# DNAJC8 DnaJ heat shock protein family (Hsp40) member C8, Gallus gallus

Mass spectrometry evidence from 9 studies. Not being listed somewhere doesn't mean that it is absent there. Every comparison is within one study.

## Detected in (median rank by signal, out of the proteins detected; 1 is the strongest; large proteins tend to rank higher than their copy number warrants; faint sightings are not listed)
* chondrogenic micromass culture	no. 800 of 5900 (1 study)
* DT40 cells	no. 1100 of 5100 (2 studies, 630 to 1500)
* embryonic fibroblasts	no. 1100 of 2300 (1 study)
* liver	no. 2000 of 5300 (1 study)
* brain	no. 2200 of 6300 (1 study)
* midbrain	no. 2600 of 5800 (1 study)
* bursa of Fabricius (Gallus gallus with Reticuloendotheliosis virus)	no. 3500 of 5600 (1 study)

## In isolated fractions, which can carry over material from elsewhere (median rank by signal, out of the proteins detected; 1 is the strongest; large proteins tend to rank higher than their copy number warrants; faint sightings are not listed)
* DT40 cells, chromatin	no. 310 of 4200 (1 study)

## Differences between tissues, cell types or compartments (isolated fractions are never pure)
* Gallus gallus embryo cells; migrasomes (collagen) vs cell body: 1.8x lower (n=3)
* Gallus gallus embryo cells; migrasomes (trypsin) vs cell body: 1.9x lower (n=2)